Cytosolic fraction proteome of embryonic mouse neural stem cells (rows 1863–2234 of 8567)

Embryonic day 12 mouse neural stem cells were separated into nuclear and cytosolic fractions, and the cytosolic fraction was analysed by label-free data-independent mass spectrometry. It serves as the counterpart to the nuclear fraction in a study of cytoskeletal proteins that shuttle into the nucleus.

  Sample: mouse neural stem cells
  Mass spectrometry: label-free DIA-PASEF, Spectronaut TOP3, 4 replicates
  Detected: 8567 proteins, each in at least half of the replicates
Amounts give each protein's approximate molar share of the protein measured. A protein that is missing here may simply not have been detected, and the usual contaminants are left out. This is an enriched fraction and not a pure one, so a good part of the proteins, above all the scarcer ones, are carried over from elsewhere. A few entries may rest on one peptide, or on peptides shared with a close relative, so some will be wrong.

| Gene | Description | Abundance (ppm) |
| --- | --- | --- |
| Rcbtb2 | RCC1 and BTB domain-containing protein 2 | 80 |
| Foxg1 | Forkhead box protein G1 | 80 |
| Get4 | Golgi to ER traffic protein 4 homolog | 80 |
| Mtcl2 | Microtubule cross-linking factor 2 | 80 |
| Mocs3 | Adenylyltransferase and sulfurtransferase MOCS3 | 80 |
| Glud1 | Glutamate dehydrogenase 1, mitochondrial | 80 |
| Nrbp1 | Nuclear receptor-binding protein | 80 |
| Stk24 | Serine/threonine-protein kinase 24 | 80 |
| Mtch2 | Mitochondrial carrier homolog 2 | 79 |
| Brf2 | Transcription factor IIIB 50 kDa subunit | 79 |
| Hook3 | Protein Hook homolog 3 | 79 |
| Prkaca | cAMP-dependent protein kinase catalytic subunit alpha | 79 |
| Ppip5k2 | Inositol hexakisphosphate and diphosphoinositol-pentakisphosphate kinase 2 | 79 |
| Clp1 | Polyribonucleotide 5'-hydroxyl-kinase Clp1 | 79 |
| Dcakd | Dephospho-CoA kinase domain-containing protein | 79 |
| Pcyt1b | Choline-phosphate cytidylyltransferase B | 79 |
| Dicer1 | Endoribonuclease Dicer | 79 |
| Cox7c | Cytochrome c oxidase subunit 7C, mitochondrial | 79 |
| Sfxn1 | Sideroflexin-1 | 79 |
| Nup37 | Nucleoporin Nup37 | 79 |
| Ptprz1 | Receptor-type tyrosine-protein phosphatase zeta | 79 |
| Ppp1r18 | Phostensin | 79 |
| Mical1 | [F-actin]-monooxygenase MICAL1 | 78 |
| Nova1 | RNA-binding protein Nova-1 | 78 |
| Abi1 | Abl interactor 1 | 78 |
| Ppie | Peptidyl-prolyl cis-trans isomerase E | 78 |
| Psmg3 | Proteasome assembly chaperone 3 | 78 |
| Klc4 | Kinesin light chain 4 | 78 |
| Ago2 | Protein argonaute-2 | 78 |
| Luzp1 | Leucine zipper protein 1 | 78 |
| Ciao2b | Cytosolic iron-sulfur assembly component 2B | 78 |
| Stxbp1 | Syntaxin-binding protein 1 | 78 |
| Uap1 | UDP-N-acetylhexosamine pyrophosphorylase | 78 |
| Acbd6 | Acyl-CoA-binding domain-containing protein 6 | 78 |
| Ccna2 | Cyclin-A2 | 78 |
| Pbx1 | Pre-B-cell leukemia transcription factor 1 | 77 |
| Naa30 | N-alpha-acetyltransferase 30 | 77 |
| Pole3 | DNA polymerase epsilon subunit 3 | 77 |
| Ndc80 | Kinetochore protein NDC80 homolog | 77 |
| Pex19 | Peroxisomal biogenesis factor 19 | 77 |
| Clip1 | CAP-Gly domain-containing linker protein 1 | 77 |
| Rpusd2 | Pseudouridylate synthase RPUSD2 | 77 |
| Zc3hc1 | Zinc finger C3HC-type protein 1 | 77 |
| Smndc1 | Survival of motor neuron-related-splicing factor 30 | 77 |
| Pdxdc1 | Pyridoxal-dependent decarboxylase domain-containing protein 1 | 77 |
| Nedd1 | Protein NEDD1 | 77 |
| Nudcd2 | NudC domain-containing protein 2 | 77 |
| Ndufb11 | NADH dehydrogenase [ubiquinone] 1 beta subcomplex subunit 11, mitochondrial | 77 |
| Nubp1 | Cytosolic Fe-S cluster assembly factor NUBP1 | 77 |
| Rpn1 | Dolichyl-diphosphooligosaccharide--protein glycosyltransferase subunit 1 | 77 |
| Ddx47 | Probable ATP-dependent RNA helicase DDX47 | 76 |
| Vps4a | Vacuolar protein sorting-associated protein 4A | 76 |
| Rala | Ras-related protein Ral-A | 76 |
| Kif4 | Chromosome-associated kinesin KIF4 | 76 |
| Sox9 | Transcription factor SOX-9 | 76 |
| Mex3b | RNA-binding protein MEX3B | 76 |
| Pacsin2 | Protein kinase C and casein kinase substrate in neurons protein 2 | 76 |
| Gtpbp4 | GTP-binding protein 4 | 76 |
| Git1 | ARF GTPase-activating protein GIT1 | 76 |
| Psmf1 | Proteasome inhibitor PI31 subunit | 76 |
| Dbr1 | Lariat debranching enzyme | 76 |
| Dera | Deoxyribose-phosphate aldolase | 75 |
| Hexim1 | Protein HEXIM1 | 75 |
| Prpsap1 | Phosphoribosyl pyrophosphate synthase-associated protein 1 | 75 |
| Pdxk | Pyridoxal kinase | 75 |
| Nop9 | Nucleolar protein 9 | 75 |
| Tbl1x | F-box-like/WD repeat-containing protein TBL1X | 75 |
| Pkn1 | Serine/threonine-protein kinase N1 | 75 |
| Hspbap1 | HSPB1-associated protein 1 | 75 |
| Tut4 | Terminal uridylyltransferase 4 | 75 |
| Mrps11 | Small ribosomal subunit protein uS11m | 75 |
| Psme3ip1 | PSME3-interacting protein | 75 |
| Rtn1 | Reticulon-1 | 75 |
| Ndufs7 | NADH dehydrogenase [ubiquinone] iron-sulfur protein 7, mitochondrial | 75 |
| Racgap1 | Rac GTPase-activating protein 1 | 75 |
| Pias4 | E3 SUMO-protein ligase PIAS4 | 75 |
| Eif4a2 | Eukaryotic initiation factor 4A-II | 75 |
| Rap1b | Ras-related protein Rap-1b | 75 |
| Bud23 | 18S rRNA (guanine-N(7))-methyltransferase | 75 |
| Unc119b | Protein unc-119 homolog B | 75 |
| Ap3b1 | AP-3 complex subunit beta-1 | 75 |
| Ndufa10 | NADH dehydrogenase [ubiquinone] 1 alpha subcomplex subunit 10, mitochondrial | 75 |
| Bcas2 | Pre-mRNA-splicing factor SPF27 | 75 |
| Rrp12 | RRP12-like protein | 75 |
| Ppp4r3b | Serine/threonine-protein phosphatase 4 regulatory subunit 3B | 75 |
| Zc3hav1l | Zinc finger CCCH-type antiviral protein 1-like | 74 |
| Togaram1 | TOG array regulator of axonemal microtubules protein 1 | 74 |
| Arhgef7 | Rho guanine nucleotide exchange factor 7 | 74 |
| Fam98a | Protein FAM98A | 74 |
| Nipsnap1 | Protein NipSnap homolog 1 | 74 |
| Ube2a | Ubiquitin-conjugating enzyme E2 A | 74 |
| Tcerg1 | Transcription elongation regulator 1 | 74 |
| Hdac6 | Protein deacetylase HDAC6 | 74 |
| Nup214 | Nuclear pore complex protein Nup214 | 74 |
| Pcmtd2 | Protein-L-isoaspartate O-methyltransferase domain-containing protein 2 | 74 |
| Ttc1 | Tetratricopeptide repeat protein 1 | 74 |
| Abitram | Protein Abitram | 74 |
| Vasp | Vasodilator-stimulated phosphoprotein | 74 |
| Tcaf1 | TRPM8 channel-associated factor 1 | 73 |
| Rpl37 | Large ribosomal subunit protein eL37 | 73 |
| Gpsm1 | G-protein-signaling modulator 1 | 73 |
| Cwc22 | Pre-mRNA-splicing factor CWC22 homolog | 73 |
| Baz2a | Bromodomain adjacent to zinc finger domain protein 2A | 73 |
| Hspa4l | Heat shock 70 kDa protein 4L | 73 |
| Map2k2 | Dual specificity mitogen-activated protein kinase kinase 2 | 73 |
| Ap1s1 | AP-1 complex subunit sigma-1A | 73 |
| Mapk11 | Mitogen-activated protein kinase 11 | 73 |
| Tfrc | Transferrin receptor protein 1 | 73 |
| Tomm70 | Mitochondrial import receptor subunit TOM70 | 73 |
| Tdp2 | Tyrosyl-DNA phosphodiesterase 2 | 73 |
| Gigyf2 | GRB10-interacting GYF protein 2 | 73 |
| Ccnd2 | G1/S-specific cyclin-D2 | 73 |
| Eml4 | Echinoderm microtubule-associated protein-like 4 | 73 |
| Plxna1 | Plexin-A1 | 73 |
| Atat1 | Alpha-tubulin N-acetyltransferase 1 | 73 |
| Dimt1 | Dimethyladenosine transferase | 73 |
| Armc8 | Armadillo repeat-containing protein 8 | 73 |
| Septin6 | Septin-6 | 73 |
| Zfr | Zinc finger RNA-binding protein | 73 |
| Alkbh8 | tRNA (carboxymethyluridine(34)-5-O)-methyltransferase ALKBH8 | 72 |
| Thg1l | Probable tRNA(His) guanylyltransferase | 72 |
| Tp53rkb | EKC/KEOPS complex subunit Tp53rkb | 72 |
| Coro2b | Coronin-2B | 72 |
| Plin3 | Perilipin-3 | 72 |
| Pgm3 | Phosphoacetylglucosamine mutase | 72 |
| Rlbp1 | Retinaldehyde-binding protein 1 | 72 |
| Pmm1 | Phosphomannomutase 1 | 72 |
| Vdac3 | Non-selective voltage-gated ion channel VDAC3 | 72 |
| Ttc3 | E3 ubiquitin-protein ligase TTC3 | 72 |
| Znf593 | Zinc finger protein 593 | 72 |
| Morc2a | ATPase MORC2A | 72 |
| Rpap1 | RNA polymerase II-associated protein 1 | 72 |
| Zbtb8os | Protein archease | 72 |
| Spc24 | Kinetochore protein Spc24 | 72 |
| Gnaq | Guanine nucleotide-binding protein G(q) subunit alpha | 72 |
| Manf | Mesencephalic astrocyte-derived neurotrophic factor | 72 |
| Naa35 | N-alpha-acetyltransferase 35, NatC auxiliary subunit | 72 |
| Kif2c | Kinesin-like protein KIF2C | 71 |
| Suclg2 | Succinate--CoA ligase [GDP-forming] subunit beta, mitochondrial | 71 |
| Grcc10 | Protein C10 | 71 |
| Gtf2a1 | Transcription initiation factor IIA subunit 1 | 71 |
| Tm9sf2 | Transmembrane 9 superfamily member 2 | 71 |
| Cherp | Calcium homeostasis endoplasmic reticulum protein | 71 |
| Pask | PAS domain-containing serine/threonine-protein kinase | 71 |
| Ftl1 | Ferritin light chain 1 | 71 |
| Plp2 | Proteolipid protein 2 | 71 |
| Tbc1d17 | TBC1 domain family member 17 | 71 |
| Trmt5 | tRNA (guanine(37)-N(1))-methyltransferase | 71 |
| Ccdc43 | Coiled-coil domain-containing protein 43 | 71 |
| Gtse1 | G2 and S phase-expressed protein 1 | 71 |
| Chek1 | Serine/threonine-protein kinase Chk1 | 71 |
| Akt1s1 | Proline-rich AKT1 substrate 1 | 71 |
| Dld | Dihydrolipoyl dehydrogenase, mitochondrial | 71 |
| Usp24 | Ubiquitin carboxyl-terminal hydrolase 24 | 71 |
| Plekhf1 | Pleckstrin homology domain-containing family F member 1 | 71 |
| Guk1 | Guanylate kinase | 71 |
| Rcn2 | Reticulocalbin-2 | 71 |
| Prmt3 | Protein arginine N-methyltransferase 3 | 71 |
| Cryzl1 | Quinone oxidoreductase-like protein 1 | 71 |
| Ndufs3 | NADH dehydrogenase [ubiquinone] iron-sulfur protein 3, mitochondrial | 71 |
| Wfs1 | Wolframin | 71 |
| Irs1 | Insulin receptor substrate 1 | 71 |
| Top3b | DNA topoisomerase 3-beta-1 | 71 |
| Eya3 | Protein phosphatase EYA3 | 71 |
| Cbfb | Core-binding factor subunit beta | 71 |
| Fam162a | Protein FAM162A | 71 |
| Mlh1 | DNA mismatch repair protein Mlh1 | 71 |
| Ik | Protein Red | 71 |
| Eml2 | Echinoderm microtubule-associated protein-like 2 | 70 |
| Pef1 | Peflin | 70 |
| Bag1 | BAG family molecular chaperone regulator 1 | 70 |
| Commd10 | COMM domain-containing protein 10 | 70 |
| Elac2 | Zinc phosphodiesterase ELAC protein 2 | 70 |
| Rbm19 | Probable RNA-binding protein 19 | 70 |
| Gmds | GDP-mannose 4,6 dehydratase | 70 |
| Src | Proto-oncogene tyrosine-protein kinase Src | 70 |
| Mark3 | MAP/microtubule affinity-regulating kinase 3 | 70 |
| Alkbh5 | RNA demethylase ALKBH5 | 70 |
| Ppil4 | Peptidyl-prolyl cis-trans isomerase-like 4 | 70 |
| Atp5f1e | ATP synthase F(1) complex subunit epsilon, mitochondrial | 70 |
| Cyc1 | Cytochrome c1, heme protein, mitochondrial | 70 |
| Actr10 | Actin-related protein 10 | 70 |
| Picalm | Phosphatidylinositol-binding clathrin assembly protein | 70 |
| Srp9 | Signal recognition particle 9 kDa protein | 70 |
| Thoc3 | THO complex subunit 3 | 70 |
| Cpsf1 | Cleavage and polyadenylation specificity factor subunit 1 | 70 |
| Parp2 | Poly [ADP-ribose] polymerase 2 | 70 |
| Eipr1 | EARP and GARP complex-interacting protein 1 | 69 |
| Mat1a | S-adenosylmethionine synthase isoform type-1 | 69 |
| Kbtbd11 | Kelch repeat and BTB domain-containing protein 11 | 69 |
| Hdac8 | Histone deacetylase 8 | 69 |
| Polr2d | DNA-directed RNA polymerase II subunit RPB4 | 69 |
| Gstm1 | Glutathione S-transferase Mu 1 | 69 |
| Rps6kb1 | Ribosomal protein S6 kinase beta-1 | 69 |
| Nxt1 | NTF2-related export protein 1 | 69 |
| Naa20 | N-alpha-acetyltransferase 20 | 69 |
| Rbbp6 | E3 ubiquitin-protein ligase RBBP6 | 69 |
| Nck1 | SH2/SH3 adapter protein Nck1 | 69 |
| Prkar2b | cAMP-dependent protein kinase type II-beta regulatory subunit | 69 |
| Vrk1 | Serine/threonine-protein kinase VRK1 | 69 |
| Psrc1 | Proline/serine-rich coiled-coil protein 1 | 69 |
| Lyar | Cell growth-regulating nucleolar protein | 69 |
| Ddx56 | Probable ATP-dependent RNA helicase DDX56 | 69 |
| Cttnbp2nl | CTTNBP2 N-terminal-like protein | 69 |
| Septin5 | Septin-5 | 69 |
| Rfc1 | Replication factor C subunit 1 | 69 |
| Trim2 | Tripartite motif-containing protein 2 | 69 |
| Hp1bp3 | Heterochromatin protein 1-binding protein 3 | 69 |
| Tln1 | Talin-1 | 69 |
| Lage3 | EKC/KEOPS complex subunit Lage3 | 69 |
| Tma16 | Translation machinery-associated protein 16 | 69 |
| Ndufv1 | NADH dehydrogenase [ubiquinone] flavoprotein 1, mitochondrial | 68 |
| Cdh2 | Cadherin-2 | 68 |
| Faim | Fas apoptotic inhibitory molecule 1 | 68 |
| Dhx32 | Putative pre-mRNA-splicing factor ATP-dependent RNA helicase DHX32 | 68 |
| Dus3l | tRNA-dihydrouridine(47) synthase [NAD(P)(+)]-like | 68 |
| Lsm1 | U6 snRNA-associated Sm-like protein LSm1 | 68 |
| Hk1 | Hexokinase-1 | 68 |
| Gtf3c4 | General transcription factor 3C polypeptide 4 | 68 |
| Pkn2 | Serine/threonine-protein kinase N2 | 68 |
| Gtf2i | General transcription factor II-I | 68 |
| Lzts3 | Leucine zipper putative tumor suppressor 3 | 68 |
| Nmt2 | Glycylpeptide N-tetradecanoyltransferase 2 | 68 |
| Lgalsl | Galectin-related protein | 68 |
| Bdh1 | D-beta-hydroxybutyrate dehydrogenase, mitochondrial | 68 |
| Klhdc2 | Kelch domain-containing protein 2 | 68 |
| Bicd2 | Protein bicaudal D homolog 2 | 68 |
| Ncapg2 | Condensin-2 complex subunit G2 | 67 |
| Elmo2 | Engulfment and cell motility protein 2 | 67 |
| Purb | Transcriptional regulator protein Pur-beta | 67 |
| Eif1ad | Probable RNA-binding protein EIF1AD | 67 |
| Jmjd6 | Bifunctional arginine demethylase and lysyl-hydroxylase JMJD6 | 67 |
| Parg | Poly(ADP-ribose) glycohydrolase | 67 |
| Cfap20 | Cilia- and flagella-associated protein 20 | 67 |
| Gins1 | DNA replication complex GINS protein PSF1 | 67 |
| Vps36 | Vacuolar protein-sorting-associated protein 36 | 67 |
| Islr2 | Immunoglobulin superfamily containing leucine-rich repeat protein 2 | 67 |
| Scarb2 | Lysosome membrane protein 2 | 67 |
| Nup188 | Nucleoporin NUP188 | 67 |
| Timm13 | Mitochondrial import inner membrane translocase subunit Tim13 | 67 |
| Pls3 | Plastin-3 | 67 |
| Fmnl2 | Formin-like protein 2 | 67 |
| Tubb4a | Tubulin beta-4A chain | 67 |
| S100a11 | Protein S100-A11 | 67 |
| Dek | Protein DEK | 67 |
| Med4 | Mediator of RNA polymerase II transcription subunit 4 | 66 |
| Tecr | Very-long-chain enoyl-CoA reductase | 66 |
| Trappc2l | Trafficking protein particle complex subunit 2-like protein | 66 |
| Capns1 | Calpain small subunit 1 | 66 |
| Dcaf1 | DDB1- and CUL4-associated factor 1 | 66 |
| Aldh6a1 | Methylmalonate-semialdehyde/malonate-semialdehyde dehydrogenase [acylating], mitochondrial | 66 |
| Prkar2a | cAMP-dependent protein kinase type II-alpha regulatory subunit | 66 |
| Tigar | Fructose-2,6-bisphosphatase TIGAR | 66 |
| Cbl | E3 ubiquitin-protein ligase CBL | 66 |
| Slk | STE20-like serine/threonine-protein kinase | 66 |
| Gap43 | Neuromodulin | 66 |
| Cnot7 | CCR4-NOT transcription complex subunit 7 | 66 |
| Prrc2b | Protein PRRC2B | 66 |
| Xrn1 | 5'-3' exoribonuclease 1 | 66 |
| Prepl | Prolyl endopeptidase-like | 66 |
| Slc7a6os | Probable RNA polymerase II nuclear localization protein SLC7A6OS | 66 |
| Glul | Glutamine synthetase | 66 |
| Dlg1 | Disks large homolog 1 | 66 |
| Ndufa13 | NADH dehydrogenase [ubiquinone] 1 alpha subcomplex subunit 13 | 66 |
| Hmmr | Hyaluronan mediated motility receptor | 66 |
| Serf2 | Small EDRK-rich factor 2 | 65 |
| Xpo6 | Exportin-6 | 65 |
| Capn7 | Calpain-7 | 65 |
| Prorsd1 | Prolyl-tRNA synthetase associated domain-containing protein 1 | 65 |
| Asl | Argininosuccinate lyase | 65 |
| Natd1 | Protein NATD1 | 65 |
| Parn | Poly(A)-specific ribonuclease PARN | 65 |
| Ppp3r1 | Calcineurin subunit B type 1 | 65 |
| Rcor2 | REST corepressor 2 | 65 |
| Ltv1 | Protein LTV1 homolog | 65 |
| Mcts1 | Malignant T-cell-amplified sequence 1 | 65 |
| Melk | Maternal embryonic leucine zipper kinase | 65 |
| Rabl2 | Rab-like protein 2A | 65 |
| Cux1 | Homeobox protein cut-like 1 | 65 |
| Rnf126 | E3 ubiquitin-protein ligase RNF126 | 65 |
| Kin | DNA/RNA-binding protein KIN17 | 65 |
| Vps11 | Vacuolar protein sorting-associated protein 11 homolog | 65 |
| Nup50 | Nuclear pore complex protein Nup50 | 65 |
| Idh3g | Isocitrate dehydrogenase [NAD] subunit gamma 1, mitochondrial | 65 |
| Polr2k | DNA-directed RNA polymerases I, II, and III subunit RPABC4 | 65 |
| Smg1 | Serine/threonine-protein kinase SMG1 | 65 |
| Klhl9 | Kelch-like protein 9 | 65 |
| Ppwd1 | Peptidylprolyl isomerase domain and WD repeat-containing protein 1 | 65 |
| Arrb2 | Beta-arrestin-2 | 65 |
| Fam50a | Protein FAM50A | 65 |
| Kras | GTPase KRas | 65 |
| Rpp40 | Ribonuclease P protein subunit p40 | 65 |
| Slbp | Histone RNA hairpin-binding protein | 65 |
| Smad4 | Mothers against decapentaplegic homolog 4 | 65 |
| Zw10 | Centromere/kinetochore protein zw10 homolog | 65 |
| Ubqln4 | Ubiquilin-4 | 65 |
| Fanci | Fanconi anemia group I protein homolog | 64 |
| Tubgcp3 | Gamma-tubulin complex component 3 | 64 |
| Polr2j | DNA-directed RNA polymerase II subunit RPB11 | 64 |
| Calb2 | Calretinin | 64 |
| Chmp4b | Charged multivesicular body protein 4b | 64 |
| Crabp1 | Cellular retinoic acid-binding protein 1 | 64 |
| Rprd1a | Regulation of nuclear pre-mRNA domain-containing protein 1A | 64 |
| Rnaseh2c | Ribonuclease H2 subunit C | 64 |
| Pih1d1 | PIH1 domain-containing protein 1 | 64 |
| Hbs1l | HBS1-like protein | 64 |
| Pcid2 | PCI domain-containing protein 2 | 64 |
| Acad9 | Complex I assembly factor ACAD9, mitochondrial | 64 |
| Nfatc2ip | NFATC2-interacting protein | 64 |
| Stk38 | Serine/threonine-protein kinase 38 | 64 |
| Scp2 | Sterol carrier protein 2 | 64 |
| Rpp25l | Ribonuclease P protein subunit p25-like protein | 64 |
| Eif2d | Eukaryotic translation initiation factor 2D | 64 |
| Ndufa12 | NADH dehydrogenase [ubiquinone] 1 alpha subcomplex subunit 12 | 64 |
| Ank2 | Ankyrin-2 | 64 |
| Lin7c | Protein lin-7 homolog C | 64 |
| Nle1 | Notchless protein homolog 1 | 64 |
| Coro7 | Coronin-7 | 63 |
| Pgrmc1 | Membrane-associated progesterone receptor component 1 | 63 |
| Ric8a | Chaperone Ric-8A | 63 |
| Ints9 | Integrator complex subunit 9 | 63 |
| Tnks1bp1 | 182 kDa tankyrase-1-binding protein | 63 |
| Kpna6 | Importin subunit alpha-7 | 63 |
| Rock2 | Rho-associated protein kinase 2 | 63 |
| Pdcd2 | Programmed cell death protein 2 | 63 |
| Rsu1 | Ras suppressor protein 1 | 63 |
| Lig3 | DNA ligase 3 | 63 |
| Emd | Emerin | 63 |
| Rwdd4 | RWD domain-containing protein 4 | 63 |
| Osbp | Oxysterol-binding protein 1 | 63 |
| Rock1 | Rho-associated protein kinase 1 | 63 |
| Ptk2 | Focal adhesion kinase 1 | 63 |
| Chmp5 | Charged multivesicular body protein 5 | 63 |
| Arf2 | ADP-ribosylation factor 2 | 63 |
| Cep43 | Centrosomal protein 43 | 63 |
| Cyp51a1 | Lanosterol 14-alpha demethylase | 63 |
| Uba52 | Ubiquitin-ribosomal protein eL40 fusion protein | 63 |
| Lima1 | LIM domain and actin-binding protein 1 | 63 |
| Nudt14 | Uridine diphosphate glucose pyrophosphatase NUDT14 | 63 |
| Nek9 | Serine/threonine-protein kinase Nek9 | 62 |
| Aldh5a1 | Succinate-semialdehyde dehydrogenase, mitochondrial | 62 |
| Nedd4l | E3 ubiquitin-protein ligase NEDD4-like | 62 |
| Znf48 | Zinc finger protein 48 | 62 |
| Cript | Cysteine-rich PDZ-binding protein | 62 |
| Mesd | LRP chaperone MESD | 62 |
| Q3U6N9 | UPF0488 protein C8orf33 homolog | 62 |
| Eci1 | Enoyl-CoA delta isomerase 1, mitochondrial | 62 |
| Tia1 | Cytotoxic granule associated RNA binding protein TIA1 | 62 |
| Acss1 | Acetyl-coenzyme A synthetase 2-like, mitochondrial | 62 |
| Kdm1a | Lysine-specific histone demethylase 1A | 62 |
| Trmt10a | tRNA methyltransferase 10 homolog A | 62 |
| Riox2 | Ribosomal oxygenase 2 | 62 |
| Commd7 | COMM domain-containing protein 7 | 62 |
| Ranbp10 | Ran-binding protein 10 | 62 |
| Asb15 | Ankyrin repeat and SOCS box protein 15 | 62 |
| Aldh1b1 | Aldehyde dehydrogenase X, mitochondrial | 62 |
| Lrba | Lipopolysaccharide-responsive and beige-like anchor protein | 62 |
| Clpp | ATP-dependent Clp protease proteolytic subunit, mitochondrial | 62 |
| Eif1b | Eukaryotic translation initiation factor 1b | 62 |
| Nln | Neurolysin, mitochondrial | 62 |
| Elp6 | Elongator complex protein 6 | 62 |
| Nudcd3 | NudC domain-containing protein 3 | 62 |
| Nop2 | 28S rRNA (cytosine-C(5))-methyltransferase | 62 |
| Rimoc1 | RAB7A-interacting MON1-CCZ1 complex subunit 1 | 62 |
| Rnf220 | E3 ubiquitin-protein ligase Rnf220 | 62 |
| Cggbp1 | CGG triplet repeat-binding protein 1 | 62 |
| Ctif | CBP80/20-dependent translation initiation factor | 62 |
| Por | NADPH--cytochrome P450 reductase | 62 |
| Gtf3c5 | General transcription factor 3C polypeptide 5 | 62 |
| Hmgn2 | Non-histone chromosomal protein HMG-17 | 62 |
| Gnpda1 | Glucosamine-6-phosphate deaminase 1 | 61 |
| Polr3c | DNA-directed RNA polymerase III subunit RPC3 | 61 |